== Zea mays ZEAMMB73_Zm00001d017456 Ypt homolog4 ==

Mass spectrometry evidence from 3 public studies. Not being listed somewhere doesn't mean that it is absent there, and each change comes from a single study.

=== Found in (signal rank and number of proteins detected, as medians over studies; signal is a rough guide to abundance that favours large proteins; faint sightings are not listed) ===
- root — rank 1200 of 3700 (2 studies, 910 to 1600)
- embryo — rank 1100 of 1700 (1 study)

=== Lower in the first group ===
- callus induced from immature embryo (one month) vs immature embryo — callus induced in culture from immature zygotic embryos of maize Tuxpeño VS-535 vs immature zygotic embryos of maize Tuxpeño VS-535 — 1.9x (n=3)